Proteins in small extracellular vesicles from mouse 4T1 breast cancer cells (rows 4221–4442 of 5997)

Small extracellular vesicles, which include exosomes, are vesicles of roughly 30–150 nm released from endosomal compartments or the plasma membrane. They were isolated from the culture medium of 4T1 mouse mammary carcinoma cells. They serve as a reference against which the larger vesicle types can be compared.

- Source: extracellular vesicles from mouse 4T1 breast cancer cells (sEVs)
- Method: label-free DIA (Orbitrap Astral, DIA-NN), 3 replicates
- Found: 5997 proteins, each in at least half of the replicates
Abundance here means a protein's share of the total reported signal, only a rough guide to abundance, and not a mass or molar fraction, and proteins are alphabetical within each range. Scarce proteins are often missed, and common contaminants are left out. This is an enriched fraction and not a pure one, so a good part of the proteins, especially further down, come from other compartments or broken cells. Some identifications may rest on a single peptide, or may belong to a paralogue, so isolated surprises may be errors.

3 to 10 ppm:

| gene | accession | protein name | usual location |
| --- | --- | --- | --- |
| Acad10 | Q8K370 | Acyl-CoA dehydrogenase family member 10 |  |
| Adgra3 | Q7TT36 | Adhesion G protein-coupled receptor A3 | membrane |
| Ak1 | Q9R0Y5 | Adenylate kinase isoenzyme 1 | cytoplasm |
| Ak3 | Q9WTP7 | GTP:AMP phosphotransferase AK3, mitochondrial | mitochondrion |
| Ak4 | Q9WUR9 | Adenylate kinase 4, mitochondrial | mitochondrion |
| Anpep | P97449 | Aminopeptidase N | cell membrane |
| Ap1s1 | P61967 | AP-1 complex subunit sigma-1A | Golgi and cytoplasmic vesicle membrane |
| Appl2 | Q8K3G9 | DCC-interacting protein 13-beta | early endosome membrane and nucleus |
| Arhgap26 | Q6ZQ82 | Rho GTPase-activating protein 26 | cell junction and focal adhesion |
| Arid4b | A2CG63 | AT-rich interactive domain-containing protein 4B | nucleus |
| Arl6ip1 | Q9JKW0 | ADP-ribosylation factor-like protein 6-interacting protein 1 | endomembrane system and endoplasmic reticulum |
| Armc6 | Q8BNU0 | Armadillo repeat-containing protein 6 |  |
| Aspn | Q99MQ4 | Asporin | secreted and extracellular space |
| Atg12 | Q9CQY1 | Ubiquitin-like protein ATG12 | cytoplasm and preautophagosomal structure membrane |
| Atg2a | Q6P4T0 | Autophagy-related protein 2 homolog A | preautophagosomal structure membrane and lipid droplet |
| Atp5me | Q06185 | ATP synthase F(0) complex subunit e, mitochondrial | mitochondrion |
| B3galt6 | Q91Z92 | Beta-1,3-galactosyltransferase 6 | Golgi |
| B3gnt7 | Q8K0J2 | UDP-GlcNAc:betaGal beta-1,3-N-acetylglucosaminyltransferase 7 | Golgi |
| Bcas2 | Q9D287 | Pre-mRNA-splicing factor SPF27 | nucleus and nucleolus |
| Bloc1s1 | O55102 | Biogenesis of lysosome-related organelles complex 1 subunit 1 | mitochondrion and cytoplasm |
| Bpgm | P15327 | Bisphosphoglycerate mutase |  |
| Bud31 | Q6PGH1 | Protein BUD31 homolog | nucleus |
| Cab39l | Q9DB16 | Calcium-binding protein 39-like |  |
| Cadm4 | Q8R464 | Cell adhesion molecule 4 | membrane |
| Casp7 | P97864 | Caspase-7 | cytoplasm and cytosol |
| Cbr2 | P08074 | Carbonyl reductase [NADPH] 2 | mitochondrion |
| Ccdc47 | Q9D024 | PAT complex subunit CCDC47 | endoplasmic reticulum and rough endoplasmic reticulum membrane |
| Ccnb2 | P30276 | G2/mitotic-specific cyclin-B2 |  |
| Ccnd1 | P25322 | G1/S-specific cyclin-D1 | nucleus and cytoplasm |
| Cdc37l1 | Q9CZP7 | Hsp90 co-chaperone Cdc37-like 1 | cytoplasm |
| Cdk14 | O35495 | Cyclin-dependent kinase 14 | cell membrane and cytoplasm |
| Cdk19 | Q8BWD8 | Cyclin-dependent kinase 19 | cytoplasm and perinuclear region |
| Cenpq | Q9CPQ5 | Centromere protein Q | nucleus and chromosome |
| Cgn | P59242 | Cingulin | cell junction and tight junction |
| Chd2 | E9PZM4 | Chromodomain-helicase-DNA-binding protein 2 | nucleus |
| Chid1 | Q922Q9 | Chitinase domain-containing protein 1 | secreted and lysosome |
| Chml | Q9QZD5 | Rab proteins geranylgeranyltransferase component A 2 | cytoplasm and cytosol |
| Chpf | Q6IQX7 | Chondroitin sulfate synthase 2 | Golgi and cytoplasm |
| Clcn7 | O70496 | H(+)/Cl(-) exchange transporter 7 | lysosome |
| Clybl | Q8R4N0 | Citramalyl-CoA lyase, mitochondrial | mitochondrion |
| Cmbl | Q8R1G2 | Carboxymethylenebutenolidase homolog | cytoplasm and cytosol |
| Cnot11 | Q9CWN7 | CCR4-NOT transcription complex subunit 11 | cytoplasm and nucleus |
| Commd1 | Q8K4M5 | COMM domain-containing protein 1 | nucleus and cytoplasm |
| Commd4 | Q9CQ02 | COMM domain-containing protein 4 | cytoplasm and nucleus |
| Commd5 | Q8R395 | COMM domain-containing protein 5 | nucleus and cytoplasm |
| Cops7b | Q8BV13 | COP9 signalosome complex subunit 7b | cytoplasm and nucleus |
| Cpt1a | P97742 | Carnitine O-palmitoyltransferase 1, liver isoform | mitochondrion |
| Ctnna2 | Q61301 | Catenin alpha-2 | cell membrane and cytoplasm |
| Cyb5a | P56395 | Cytochrome b5 | endoplasmic reticulum and microsome membrane |
| Dck | P43346 | Deoxycytidine kinase | nucleus |
| Dennd3 | A2RT67 | DENN domain-containing protein 3 | cytoplasm |
| Dhodh | O35435 | Dihydroorotate dehydrogenase (quinone), mitochondrial | mitochondrion |
| Diaph3 | Q9Z207 | Protein diaphanous homolog 3 | cytoplasm and nucleus |
| Dnajc3 | Q91YW3 | DnaJ homolog subfamily C member 3 | endoplasmic reticulum |
| Dusp3 | Q9D7X3 | Dual specificity protein phosphatase 3 | nucleus and cytoplasm |
| Eef1akmt1 | Q9CY45 | EEF1A lysine methyltransferase 1 | cytoplasm |
| Egln1 | Q91YE3 | Egl nine homolog 1 | cytoplasm and nucleus |
| Eif2d | Q61211 | Eukaryotic translation initiation factor 2D | cytoplasm |
| Eif4e2 | Q8BMB3 | Eukaryotic translation initiation factor 4E type 2 | cytoplasm and p-body |
| Etnk1 | Q9D4V0 | Ethanolamine kinase 1 | cytoplasm |
| Fads2 | Q9Z0R9 | Acyl-CoA 6-desaturase | endoplasmic reticulum |
| Fam241b | Q9D882 | Protein FAM241B | membrane |
| Fbxo45 | Q8K3B1 | F-box/SPRY domain-containing protein 1 | secreted and postsynaptic cell membrane |
| Fdxr | Q61578 | NADPH:adrenodoxin oxidoreductase, mitochondrial | mitochondrion |
| Fez2 | Q6TYB5 | Fasciculation and elongation protein zeta-2 |  |
| Fndc3a | Q8BX90 | Fibronectin type-III domain-containing protein 3A | Golgi |
| Fto | Q8BGW1 | Alpha-ketoglutarate-dependent dioxygenase FTO | nucleus and cytoplasm |
| Fut11 | Q8BHC9 | GDP-fucose protein O-fucosyltransferase 4 | endoplasmic reticulum |
| Galnt12 | Q8BGT9 | Polypeptide N-acetylgalactosaminyltransferase 12 | Golgi |
| Galnt4 | O08832 | Polypeptide N-acetylgalactosaminyltransferase 4 | Golgi |
| Gbp2 | Q9Z0E6 | Guanylate-binding protein 2 | cytoplasmic vesicle membrane and Golgi |
| Gde1 | Q9JL56 | Glycerophosphodiester phosphodiesterase 1 | cell membrane and cytoplasmic vesicle membrane |
| Golga3 | P55937 | Golgin subfamily A member 3 | cytoplasm and Golgi |
| Golga4 | Q91VW5 | Golgin subfamily A member 4 | cytoplasm and Golgi |
| Gpx8 | Q9D7B7 | Probable glutathione peroxidase 8 | membrane |
| Gramd4 | Q8CB44 | GRAM domain-containing protein 4 | mitochondrion and endoplasmic reticulum |
| Gsdme | Q9Z2D3 | Gasdermin-E | cell membrane and cytoplasm |
| Gstz1 | Q9WVL0 | Maleylacetoacetate isomerase | cytoplasm |
| Gtf3c2 | Q8BL74 | General transcription factor 3C polypeptide 2 | nucleus |
| Hacd2 | Q9D3B1 | Very-long-chain (3R)-3-hydroxyacyl-CoA dehydratase 2 | endoplasmic reticulum |
| Hbs1l | Q69ZS7 | HBS1-like protein | cytoplasm |
| Hemk2 | Q6SKR2 | Methyltransferase HEMK2 | nucleus |
| Hexa | P29416 | Beta-hexosaminidase subunit alpha | lysosome |
| Homer1 | Q9Z2Y3 | Homer protein homolog 1 | cytoplasm and postsynaptic density |
| Hsd17b8 | P50171 | (3R)-3-hydroxyacyl-CoA dehydrogenase | mitochondrion |
| Ifi30 | Q9ESY9 | Gamma-interferon-inducible lysosomal thiol reductase | secreted and lysosome |
| Impdh1 | P50096 | Inosine-5'-monophosphate dehydrogenase 1 | cytoplasm and nucleus |
| Jagn1 | Q5XKN4 | Protein jagunal homolog 1 | endoplasmic reticulum |
| Katnb1 | Q8BG40 | Katanin p80 WD40 repeat-containing subunit B1 | cytoplasm and cytoskeleton |
| Kdm2b | Q6P1G2 | Lysine-specific demethylase 2B | nucleus and nucleolus |
| Kif20a | P97329 | Kinesin-like protein KIF20A | Golgi and cytoplasm |
| Kif4 | P33174 | Chromosome-associated kinesin KIF4 | nucleus and chromosome |
| Klhl22 | Q99JN2 | Kelch-like protein 22 | cytoplasm and cytosol |
| Leprot | O89013 | Leptin receptor gene-related protein | Golgi and endosome membrane |
| Lmbrd2 | Q8C561 | G-protein coupled receptor-associated protein LMBRD2 | cell membrane |
| Lmf1 | Q3U3R4 | Lipase maturation factor 1 | endoplasmic reticulum |
| Lmtk2 | Q3TYD6 | Serine/threonine-protein kinase LMTK2 | membrane |
| Lrrfip1 | Q3UZ39 | Leucine-rich repeat flightless-interacting protein 1 | nucleus and cytoplasm |
| Lsm1 | Q8VC85 | U6 snRNA-associated Sm-like protein LSm1 | cytoplasm and p-body |
| Lsm4 | Q9QXA5 | U6 snRNA-associated Sm-like protein LSm4 | nucleus |
| Lzic | Q8K3C3 | Protein LZIC |  |
| Maea | Q4VC33 | E3 ubiquitin-protein transferase MAEA | cytoplasm and nucleus |
| Man2a2 | Q8BRK9 | Alpha-mannosidase 2x | Golgi |
| Mapk8 | Q91Y86 | Mitogen-activated protein kinase 8 | cytoplasm and nucleus |
| Mapkap1 | Q8BKH7 | Target of rapamycin complex 2 subunit MAPKAP1 | cell membrane and endoplasmic reticulum |
| Mdc1 | Q5PSV9 | Mediator of DNA damage checkpoint protein 1 | nucleus and chromosome |
| Med13 | Q5SWW4 | Mediator of RNA polymerase II transcription subunit 13 | nucleus |
| Med25 | Q8VCB2 | Mediator of RNA polymerase II transcription subunit 25 | nucleus |
| Med4 | Q9CQA5 | Mediator of RNA polymerase II transcription subunit 4 | nucleus |
| Med8 | Q9D7W5 | Mediator of RNA polymerase II transcription subunit 8 | nucleus |
| Med9 | Q8VCS6 | Mediator of RNA polymerase II transcription subunit 9 | nucleus |
| Mettl1 | Q9Z120 | tRNA (guanine-N(7)-)-methyltransferase | nucleus |
| Mettl9 | Q9EPL4 | Protein-L-histidine N-pros-methyltransferase | endoplasmic reticulum and mitochondrion |
| Mfsd10 | Q9D2V8 | Major facilitator superfamily domain-containing protein 10 | nucleus and cell membrane |
| Mon1b | Q8BMQ8 | Vacuolar fusion protein MON1 homolog B |  |
| Mrps31 | Q61733 | Small ribosomal subunit protein mS31 | mitochondrion |
| Mt-Cyb | P00158 | Cytochrome b | mitochondrion |
| Mtm1 | Q9Z2C5 | Myotubularin | cytoplasm and cell membrane |
| Mvk | Q9R008 | Mevalonate kinase | cytoplasm and peroxisome |
| Ncdn | Q9Z0E0 | Neurochondrin | cytoplasm and cytosol |
| Ndst2 | P52850 | Bifunctional heparan sulfate N-deacetylase/N-sulfotransferase 2 | Golgi |
| Nek6 | Q9ES70 | Serine/threonine-protein kinase Nek6 | cytoplasm and nucleus |
| Neu3 | Q9JMH7 | Sialidase-3 | cell membrane and membrane |
| Nfyc | P70353 | Nuclear transcription factor Y subunit gamma | nucleus |
| Nipa1 | Q8BHK1 | Magnesium transporter NIPA1 | cell membrane and early endosome |
| Nkiras2 | Q9CR56 | NF-kappa-B inhibitor-interacting Ras-like protein 2 | cytoplasm |
| Nmd3 | Q99L48 | 60S ribosomal export protein NMD3 | cytoplasm and nucleus |
| Nomo1 | Q6GQT9 | BOS complex subunit NOMO1 | endoplasmic reticulum |
| Nsun6 | Q7TS68 | tRNA (cytosine(72)-C(5))-methyltransferase NSUN6 | cytoplasm |
| Ntan1 | Q64311 | Protein N-terminal asparagine amidohydrolase | cytoplasm |
| Ntng2 | Q8R4F1 | Netrin-G2 | cell membrane |
| Opn3 | Q9WUK7 | Opsin-3 | cell membrane and cytoplasm |
| Osbpl8 | B9EJ86 | Oxysterol-binding protein-related protein 8 | endoplasmic reticulum and nucleus |
| Ovca2 | Q9D7E3 | Esterase OVCA2 |  |
| Oxct1 | Q9D0K2 | Succinyl-CoA:3-ketoacid coenzyme A transferase 1, mitochondrial | mitochondrion |
| P4ha2 | Q60716 | Prolyl 4-hydroxylase subunit alpha-2 | endoplasmic reticulum |
| Paat | Q9D2Q3 | ATPase PAAT | cytoplasm and mitochondrion |
| Parp10 | Q8CIE4 | Protein mono-ADP-ribosyltransferase PARP10 | cytoplasm and nucleus |
| Pccb | Q99MN9 | Propionyl-CoA carboxylase beta chain, mitochondrial | mitochondrion |
| Pdgfrl | Q6PE55 | Platelet-derived growth factor receptor-like protein | secreted |
| Pgam5 | Q8BX10 | Serine/threonine-protein phosphatase PGAM5, mitochondrial | mitochondrion |
| Pglyrp2 | Q8VCS0 | N-acetylmuramoyl-L-alanine amidase | secreted and membrane |
| Phax | Q9JJT9 | Phosphorylated adapter RNA export protein | nucleus and nucleoplasm |
| Pick1 | Q62083 | PRKCA-binding protein | cytoplasm and perinuclear region |
| Pigr | O70570 | Polymeric immunoglobulin receptor | cell membrane and secreted |
| Plaat3 | Q8R3U1 | Phospholipase A and acyltransferase 3 | cell membrane and cytoplasm |
| Plekha1 | Q8BUL6 | Pleckstrin homology domain-containing family A member 1 | cytoplasm and cell membrane |
| Plekhh3 | Q8VCE9 | Pleckstrin homology domain-containing family H member 3 |  |
| Pmpca | Q9DC61 | Mitochondrial-processing peptidase subunit alpha | mitochondrion |
| Pnpo | Q91XF0 | Pyridoxine-5'-phosphate oxidase |  |
| Ppip5k2 | Q6ZQB6 | Inositol hexakisphosphate and diphosphoinositol-pentakisphosphate kinase 2 | cytoplasm and cytosol |
| Psenen | Q9CQR7 | Gamma-secretase subunit PEN-2 | endoplasmic reticulum and Golgi |
| Pskh1 | Q91YA2 | Serine/threonine-protein kinase H1 | Golgi and cytoplasm |
| Ptprc | P06800 | Receptor-type tyrosine-protein phosphatase C | cell membrane and membrane raft |
| Pygm | Q9WUB3 | Glycogen phosphorylase, muscle form |  |
| Q91Z58 | Q91Z58 | Uncharacterized protein C6orf132 homolog |  |
| R3hdm2 | Q80TM6 | R3H domain-containing protein 2 | nucleus |
| Rab20 | P35295 | Ras-related protein Rab-20 | cytoplasmic vesicle and phagosome |
| Rab3ip | Q68EF0 | Rab-3A-interacting protein | cytoplasm and nucleus |
| Rab7b | Q8VEA8 | Ras-related protein Rab-7b | late endosome and lysosome |
| Rbm22 | Q8BHS3 | Pre-mRNA-splicing factor RBM22 | nucleus and cytoplasm |
| Rffl | Q6ZQM0 | E3 ubiquitin-protein ligase rififylin | cytoplasm and cytosol |
| Rin3 | P59729 | Ras and Rab interactor 3 | cytoplasm and cytoplasmic vesicle |
| Rpl37 | Q9D823 | Large ribosomal subunit protein eL37 | cytoplasm |
| Rpp40 | Q8R1F9 | Ribonuclease P protein subunit p40 | nucleus and nucleolus |
| Rrp15 | Q9CYX7 | RRP15-like protein |  |
| Sarnp | Q9D1J3 | SAP domain-containing ribonucleoprotein | nucleus |
| Sbno1 | Q689Z5 | Protein strawberry notch homolog 1 | nucleus |
| Scarf2 | P59222 | Scavenger receptor class F member 2 | membrane |
| Scfd2 | Q8BTY8 | Sec1 family domain-containing protein 2 |  |
| Scly | Q9JLI6 | Selenocysteine lyase | cytoplasm and cytosol |
| Scp2 | P32020 | Sterol carrier protein 2 | cytoplasm and peroxisome |
| Sec62 | Q8BU14 | Translocation protein SEC62 | endoplasmic reticulum |
| Sh2b1 | Q91ZM2 | SH2B adapter protein 1 | cytoplasm and membrane |
| Sh3bgrl2 | Q8BG73 | SH3 domain-binding glutamic acid-rich-like protein 2 | nucleus |
| Sh3pxd2a | O89032 | SH3 and PX domain-containing protein 2A | cytoplasm and cell projection |
| Slc9a8 | Q8R4D1 | Sodium/hydrogen exchanger 8 | Golgi and endosome |
| Smarcd3 | Q6P9Z1 | SWI/SNF-related matrix-associated actin-dependent regulator of chromatin subfamily D member 3 | nucleus |
| Snapin | Q9Z266 | SNARE-associated protein Snapin | membrane and cytoplasm |
| Sorbs1 | Q62417 | Sorbin and SH3 domain-containing protein 1 | cell junction and adherens junction |
| Spin4 | Q8K1L2 | Spindlin-4 | cytoplasm and nucleus |
| Sptlc2 | P97363 | Serine palmitoyltransferase 2 | endoplasmic reticulum |
| Srp19 | Q9D7A6 | Signal recognition particle 19 kDa protein | cytoplasm and nucleus |
| Ssh3 | Q8K330 | Protein phosphatase Slingshot homolog 3 | cytoplasm and cytoskeleton |
| Stag1 | Q9D3E6 | Cohesin subunit SA-1 | nucleus and chromosome |
| Stk11 | Q9WTK7 | Serine/threonine-protein kinase STK11 | nucleus and cytoplasm |
| Ston2 | Q8BZ60 | Stonin-2 | cytoplasm and membrane |
| Strbp | Q91WM1 | Spermatid perinuclear RNA-binding protein | cytoplasm and cytoskeleton |
| Stx11 | Q9D3G5 | Syntaxin-11 | membrane and Golgi |
| Syne3 | Q4FZC9 | Nesprin-3 | nucleus and rough endoplasmic reticulum |
| Taf12 | Q8VE65 | Transcription initiation factor TFIID subunit 12 | nucleus |
| Taf6l | Q8R2K4 | TAF6-like RNA polymerase II p300/CBP-associated factor-associated factor 65 kDa subunit 6L | nucleus |
| Tapbp | Q9R233 | Tapasin | endoplasmic reticulum |
| Tcof1 | O08784 | Treacle protein | nucleus and nucleolus |
| Tead1 | P30051 | Transcriptional enhancer factor TEF-1 | nucleus |
| Tecpr1 | Q80VP0 | Tectonin beta-propeller repeat-containing protein 1 | cytoplasmic vesicle and autophagosome membrane |
| Thyn1 | Q91YJ3 | Thymocyte nuclear protein 1 | nucleus |
| Tia1 | P52912 | Cytotoxic granule associated RNA binding protein TIA1 | nucleus and cytoplasm |
| Tmed2 | Q9R0Q3 | Transmembrane emp24 domain-containing protein 2 | cytoplasmic vesicle membrane and cytoplasmic vesicle |
| Tnfaip8l1 | Q8K288 | Tumor necrosis factor alpha-induced protein 8-like protein 1 | cytoplasm |
| Trappc9 | Q3U0M1 | Trafficking protein particle complex subunit 9 | Golgi and endoplasmic reticulum |
| Tst | P52196 | Thiosulfate sulfurtransferase | mitochondrion |
| Ttl | P38585 | Tubulin--tyrosine ligase |  |
| Txndc12 | Q9CQU0 | Thioredoxin domain-containing protein 12 | endoplasmic reticulum |
| Ubap2l | Q80X50 | Ubiquitin-associated protein 2-like | nucleus and chromosome |
| Ubqln4 | Q99NB8 | Ubiquilin-4 | nucleus and cytoplasm |
| Ubxn4 | Q8VCH8 | UBX domain-containing protein 4 | endoplasmic reticulum and nucleus |
| Ubxn6 | Q99PL6 | UBX domain-containing protein 6 | cytoplasm and cytosol |
| Uhrf1 | Q8VDF2 | E3 ubiquitin-protein ligase UHRF1 | nucleus |
| Vps33b | P59016 | Vacuolar protein sorting-associated protein 33B | late endosome membrane and lysosome |
| Wbp11 | Q923D5 | WW domain-binding protein 11 | nucleus and cytoplasm |
| Wdr89 | Q9D0R9 | WD repeat-containing protein 89 |  |
| Xylt2 | Q9EPL0 | Xylosyltransferase 2 | Golgi and secreted |
| Ydjc | Q14BV6 | Carbohydrate deacetylase |  |
| Yipf3 | Q3UDR8 | Protein YIPF3 | cell membrane and Golgi |
| Zcchc8 | Q9CYA6 | Zinc finger CCHC domain-containing protein 8 | nucleus and nucleoplasm |
| Zdhhc17 | Q80TN5 | Palmitoyltransferase ZDHHC17 | Golgi and cytoplasmic vesicle membrane |
| Zfand6 | Q9DCH6 | AN1-type zinc finger protein 6 | cytoplasm |
| Zfr | O88532 | Zinc finger RNA-binding protein | nucleus and cytoplasm |
| Znf511 | Q6P0X2 | Zinc finger protein 511 | nucleus |
| Zswim8 | Q3UHH1 | Zinc finger SWIM domain-containing protein 8 | cytoplasm and cytosol |
| Zwilch | Q8R060 | Protein zwilch homolog | chromosome and centromere |